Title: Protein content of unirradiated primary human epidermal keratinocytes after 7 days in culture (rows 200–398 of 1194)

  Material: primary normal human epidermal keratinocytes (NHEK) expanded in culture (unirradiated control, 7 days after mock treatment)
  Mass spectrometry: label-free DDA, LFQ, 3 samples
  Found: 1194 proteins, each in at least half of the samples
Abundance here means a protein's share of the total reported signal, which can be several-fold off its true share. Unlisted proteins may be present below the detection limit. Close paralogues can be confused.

Gene	Protein	Amount (%)
MDH1	Malate dehydrogenase, cytoplasmic	0.046
CRABP2	Cellular retinoic acid-binding protein 2	0.045
JPT1	Jupiter microtubule associated homolog 1	0.045
CAV1	Caveolin-1	0.045
PSAP	Prosaposin	0.044
EEF1D	Elongation factor 1-delta	0.044
SLC25A6	ADP/ATP translocase 3	0.044
GDI2	Rab GDP dissociation inhibitor beta	0.044
GPNMB	Transmembrane glycoprotein NMB	0.044
CAPZA1	F-actin-capping protein subunit alpha-1	0.044
RACK1	Small ribosomal subunit protein RACK1	0.044
PCBP1	Poly(rC)-binding protein 1	0.044
CAPG	Macrophage-capping protein	0.044
PNP	Purine nucleoside phosphorylase	0.043
RHOA	Transforming protein RhoA	0.043
TPM1	Tropomyosin alpha-1 chain	0.043
IQGAP1	Ras GTPase-activating-like protein IQGAP1	0.043
VCL	Vinculin	0.043
EPPK1	Epiplakin	0.042
PPIB	Peptidyl-prolyl cis-trans isomerase B	0.042
CCT5	T-complex protein 1 subunit epsilon	0.042
TPM2	Tropomyosin beta chain	0.042
GLO1	Lactoylglutathione lyase	0.042
VDAC2	Non-selective voltage-gated ion channel VDAC2	0.041
ANXA4	Annexin A4	0.041
SERBP1	SERPINE1 mRNA-binding protein 1	0.041
RPS27A/UBC/UBB/…	Ubiquitin-ribosomal protein eS31 fusion protein	0.041
ARPC3	Actin-related protein 2/3 complex subunit 3	0.041
TPD52L2	Tumor protein D54	0.04
RPS20	Small ribosomal subunit protein uS10	0.04
RPS12	Small ribosomal subunit protein eS12	0.04
RPL27	Large ribosomal subunit protein eL27	0.039
CD44	CD44 antigen	0.039
RPL27A	Large ribosomal subunit protein uL15	0.039
RPL4	Large ribosomal subunit protein uL4	0.039
PSMB6	Proteasome subunit beta type-6	0.039
PA2G4	Proliferation-associated protein 2G4	0.038
KRT8	Keratin, type II cytoskeletal 8	0.038
RPS21	Small ribosomal subunit protein eS21	0.038
RPL3	Large ribosomal subunit protein uL3	0.038
HSPA9	Stress-70 protein, mitochondrial	0.038
MTPN	Myotrophin	0.038
ERO1A	ERO1-like protein alpha	0.038
YBX1	Y-box-binding protein 1	0.037
CTSD	Cathepsin D	0.037
ALDH7A1	Alpha-aminoadipic semialdehyde dehydrogenase	0.037
A2ML1	Alpha-2-macroglobulin-like protein 1	0.037
KRT7	Keratin, type II cytoskeletal 7	0.037
CSRP1	Cysteine and glycine-rich protein 1	0.037
RPS3A	Small ribosomal subunit protein eS1	0.037
JUP	Junction plakoglobin	0.037
CSE1L	Exportin-2	0.037
KPNB1	Importin subunit beta-1	0.036
RPL29	Large ribosomal subunit protein eL29	0.036
RPL21	Large ribosomal subunit protein eL21	0.036
CTSC	Dipeptidyl peptidase 1	0.036
PRDX6	Peroxiredoxin-6	0.036
CDC42	Cell division control protein 42 homolog	0.036
ARPC1B	Actin-related protein 2/3 complex subunit 1B	0.035
CTTN	Src substrate cortactin	0.035
ACTR2	Actin-related protein 2	0.035
RAC1/RAC3	Ras-related C3 botulinum toxin substrate 1	0.035
CLTB	Clathrin light chain B	0.035
HNRNPA2B1	Heterogeneous nuclear ribonucleoproteins A2/B1	0.035
RPS7	Small ribosomal subunit protein eS7	0.035
CTNNB1	Catenin beta-1	0.034
RAB10	Ras-related protein Rab-10	0.034
LAD1	Ladinin-1	0.034
IRF6	Interferon regulatory factor 6	0.034
IL18	Interleukin-18	0.034
PPP2R1A	Serine/threonine-protein phosphatase 2A 65 kDa regulatory subunit A alpha isoform	0.034
TACSTD2	Tumor-associated calcium signal transducer 2	0.034
AKR1B1	Aldo-keto reductase family 1 member B1	0.034
GM2A	Ganglioside GM2 activator	0.034
CCT3	T-complex protein 1 subunit gamma	0.034
CALD1	Caldesmon	0.034
RAB11A/RAB11B	Ras-related protein Rab-11A	0.034
ACTR3	Actin-related protein 3	0.033
HNRNPU	Heterogeneous nuclear ribonucleoprotein U	0.033
ARF3/ARF1	ADP-ribosylation factor 3	0.033
HNRNPK	Heterogeneous nuclear ribonucleoprotein K	0.033
GLUD1/GLUD2	Glutamate dehydrogenase 1, mitochondrial	0.033
TUBB6	Tubulin beta-6 chain	0.033
CCT6A	T-complex protein 1 subunit zeta	0.033
PPA1	Inorganic pyrophosphatase	0.033
RAB1A	Ras-related protein Rab-1A	0.032
LASP1	LIM and SH3 domain protein 1	0.032
ETFA	Electron transfer flavoprotein subunit alpha, mitochondrial	0.032
ESD	S-formylglutathione hydrolase	0.032
PRDX2	Peroxiredoxin-2	0.031
DPYSL2	Dihydropyrimidinase-related protein 2	0.031
TUFM	Elongation factor Tu, mitochondrial	0.031
PDCD6IP	Programmed cell death 6-interacting protein	0.031
RPL5	Large ribosomal subunit protein uL18	0.031
RPL32	Large ribosomal subunit protein eL32	0.031
RPS11	Small ribosomal subunit protein uS17	0.031
ARPC2	Actin-related protein 2/3 complex subunit 2	0.031
OAT	Ornithine aminotransferase, mitochondrial	0.03
RPL23A	Large ribosomal subunit protein uL23	0.03
RPL15	Large ribosomal subunit protein eL15	0.03
CKAP4	Cytoskeleton-associated protein 4	0.03
CORO1C	Coronin-1C	0.03
CCT7	T-complex protein 1 subunit eta	0.03
SKP1	S-phase kinase-associated protein 1	0.03
CS	Citrate synthase, mitochondrial	0.03
APRT	Adenine phosphoribosyltransferase	0.03
ACLY	ATP-citrate synthase	0.03
RPL13A	Large ribosomal subunit protein uL13	0.03
TCP1	T-complex protein 1 subunit alpha	0.03
NIPSNAP1	Protein NipSnap homolog 1	0.03
EEF1B2	Elongation factor 1-beta	0.029
RPS27	Small ribosomal subunit protein eS27	0.029
STAT1	Signal transducer and activator of transcription 1-alpha/beta	0.029
RPL9	Large ribosomal subunit protein uL6	0.029
SUMO2/SUMO3/SUMO4	Small ubiquitin-related modifier 2	0.029
SERPINB1	Leukocyte elastase inhibitor	0.029
RPL7A	Large ribosomal subunit protein eL8	0.029
NPEPPS	Puromycin-sensitive aminopeptidase	0.029
ARL8B	ADP-ribosylation factor-like protein 8B	0.029
PSMD2	26S proteasome non-ATPase regulatory subunit 2	0.029
RPL8	Large ribosomal subunit protein uL2	0.028
PGD	6-phosphogluconate dehydrogenase, decarboxylating	0.028
EIF4H	Eukaryotic translation initiation factor 4H	0.028
PSMB1	Proteasome subunit beta type-1	0.028
PCBP2	Poly(rC)-binding protein 2	0.028
CYB5R3	NADH-cytochrome b5 reductase 3	0.028
LHPP	Phospholysine phosphohistidine inorganic pyrophosphate phosphatase	0.028
RPL12	Large ribosomal subunit protein uL11	0.028
FH	Fumarate hydratase, mitochondrial	0.028
MX1	Interferon-induced GTP-binding protein Mx1	0.028
CNN2	Calponin-2	0.028
PSMA2	Proteasome subunit alpha type-2	0.028
RPS6	Small ribosomal subunit protein eS6	0.028
HNRNPD	Heterogeneous nuclear ribonucleoprotein D0	0.027
HSPA4	Heat shock 70 kDa protein 4	0.027
SEPTIN7	Septin-7	0.027
PSMA7	Proteasome subunit alpha type-7	0.027
NACA	Nascent polypeptide-associated complex subunit alpha, muscle-specific form	0.027
RPS25	Small ribosomal subunit protein eS25	0.027
NME1	Nucleoside diphosphate kinase A	0.027
SLC2A1	Solute carrier family 2, facilitated glucose transporter member 1	0.027
CSTB	Cystatin-B	0.027
MAPRE1	Microtubule-associated protein RP/EB family member 1	0.027
ACO2	Aconitate hydratase, mitochondrial	0.027
CAPN1	Calpain-1 catalytic subunit	0.027
ARPC4	Actin-related protein 2/3 complex subunit 4	0.027
PSMA4	Proteasome subunit alpha type-4	0.027
ATP5PD	ATP synthase peripheral stalk subunit d, mitochondrial	0.026
IDH1	Isocitrate dehydrogenase [NADP] cytoplasmic	0.026
ST13/ST13P5	Hsc70-interacting protein	0.026
AK2	Adenylate kinase 2, mitochondrial	0.026
SEC14L2	SEC14-like protein 2	0.026
RPS2	Small ribosomal subunit protein uS5	0.026
CDA	Cytidine deaminase	0.026
KRT75	Keratin, type II cytoskeletal 75	0.026
RPL18	Large ribosomal subunit protein eL18	0.026
PSME2	Proteasome activator complex subunit 2	0.026
PHB2	Prohibitin-2	0.026
CBR1	Carbonyl reductase [NADPH] 1	0.026
CLIC4	Chloride intracellular channel protein 4	0.025
SERPINB6	Serpin B6	0.025
ACTR1A	Alpha-centractin	0.025
PSMA1	Proteasome subunit alpha type-1	0.025
SPRR1A	Cornifin-A	0.025
CCT4	T-complex protein 1 subunit delta	0.025
EIF6	Eukaryotic translation initiation factor 6	0.025
PSMA6	Proteasome subunit alpha type-6	0.025
RPS10	Small ribosomal subunit protein eS10	0.025
PDIA6	Protein disulfide-isomerase A6	0.025
LAMP2	Lysosome-associated membrane glycoprotein 2	0.025
RPS19	Small ribosomal subunit protein eS19	0.025
ZYX	Zyxin	0.025
TRIM29	Tripartite motif-containing protein 29	0.025
PXN	Paxillin	0.025
EIF1	Eukaryotic translation initiation factor 1	0.025
RPS13	Small ribosomal subunit protein uS15	0.025
CCT8	T-complex protein 1 subunit theta	0.025
RPS26/RPS26P11	Small ribosomal subunit protein eS26	0.024
PHB1	Prohibitin 1	0.024
SARG	Specifically androgen-regulated gene protein	0.024
YWHAH	14-3-3 protein eta	0.024
ATP1A1	Sodium/potassium-transporting ATPase subunit alpha-1	0.024
RPS15	Small ribosomal subunit protein uS19	0.024
RPL13	Large ribosomal subunit protein eL13	0.024
SND1	Staphylococcal nuclease domain-containing protein 1	0.024
GNB1	Guanine nucleotide-binding protein G(I)/G(S)/G(T) subunit beta-1	0.024
LTA4H	Leukotriene A-4 hydrolase	0.024
RPL14	Large ribosomal subunit protein eL14	0.024
RPL10A	Large ribosomal subunit protein uL1	0.024
CYB5R1	NADH-cytochrome b5 reductase 1	0.024
DYNC1H1	Cytoplasmic dynein 1 heavy chain 1	0.023
RPL26L1/RPL26	Ribosomal protein uL24-like	0.023
HK1	Hexokinase-1	0.023
MYDGF	Myeloid-derived growth factor	0.023
PAICS	Bifunctional phosphoribosylaminoimidazole carboxylase/phosphoribosylaminoimidazole succinocarboxamide synthetase	0.023
MYH14	Myosin-14	0.023
ITGA6	Integrin alpha-6	0.023
ADH5	Alcohol dehydrogenase class-3	0.023
DECR1	2,4-dienoyl-CoA reductase [(3E)-enoyl-CoA-producing], mitochondrial	0.023